PA14_18300 (UDP-glucose 6-dehydrogenase) in Pseudomonas aeruginosa

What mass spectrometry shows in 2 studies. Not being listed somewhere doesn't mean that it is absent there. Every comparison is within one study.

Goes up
* nutrient-replete growth vs 48 h nitrogen starvation — Pseudomonas aeruginosa UCBPP-PA14 cells in MOPS minimal medium — quantified only in Nutrient replete (n=4)
* 3 h vs 1 h of growth — Pseudomonas aeruginosa PA14 liquid cultures — 1.7-fold (n=4)

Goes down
* 10 h vs 1 h of growth — Pseudomonas aeruginosa PA14 liquid cultures — 1.5-fold (n=4)